PC P-16:0_22:6

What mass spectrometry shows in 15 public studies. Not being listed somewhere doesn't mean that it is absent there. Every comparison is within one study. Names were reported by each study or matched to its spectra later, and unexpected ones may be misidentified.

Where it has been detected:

* blood plasma (Mus musculus); 3 studies
* right ventricle (Ovis aries); 2 studies
* dedifferentiated liposarcoma cells (Homo sapiens); 1 study
* subcutaneous adipose tissue (Homo sapiens); 1 study
* visceral adipose tissue (Homo sapiens); 1 study
* blood plasma (Homo sapiens); 1 study
* U2OS cells (Homo sapiens); 1 study
* HT-1080 cells (Homo sapiens); 1 study
* heart (Mus musculus); 1 study
* ear skin (Mus musculus); 1 study
* heart ventricle (Mus musculus); 1 study

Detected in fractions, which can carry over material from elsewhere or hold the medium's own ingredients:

* skeletal muscle, mitochondria (Homo sapiens); 1 study
* heart, mitochondria (Mus musculus); 1 study
* kidney cortex, mitochondria (Rattus norvegicus); 1 study

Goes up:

* adipose tissue of wild-caught male Mozambique tilapia from Loskop Dam | pansteatitis vs healthy, in males | 3.3-fold (n=9)
* blood plasma of 26-week-old female mice | alkylglycerol diet vs standard chow, in dilated cardiomyopathy | 2.4-fold (n=7)
* blood plasma of 26-week-old female mice | alkylglycerol diet vs standard chow, in non-transgenic mice | 1.8-fold (n=11)
* blood plasma of 26-week-old male mice | alkylglycerol diet vs standard chow, in dilated cardiomyopathy | 2.6-fold (n=8)
* subcutaneous white adipose tissue pools from humans | obese vs lean, subcutaneous depot | 2.4-fold (n=3)

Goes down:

* atria of approximately 20-week-old female FVB/N mice | dnPI3K transgene (homozygous) vs non-transgenic, females | 1.8-fold (n=10)
* atria of approximately 20-week-old male FVB/N mice | dnPI3K transgene (homozygous) vs non-transgenic, males | 1.6-fold (n=7)
* blood plasma of adult male FVB/NJ mice | streptozotocin-induced diabetes (16 weeks) vs non-diabetic vehicle | 1.6-fold (n=6)
* ventricles of 26-week-old female mice | dilated cardiomyopathy vs non-transgenic, both on standard chow | 1.6-fold (n=8)
* ventricles of 26-week-old male mice | dilated cardiomyopathy vs non-transgenic, both on standard chow | 1.7-fold (n=7)

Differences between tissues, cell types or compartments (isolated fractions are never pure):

* Homo sapiens | visceral vs subcutaneous adipose tissue, obese | 2.2-fold lower (n=6)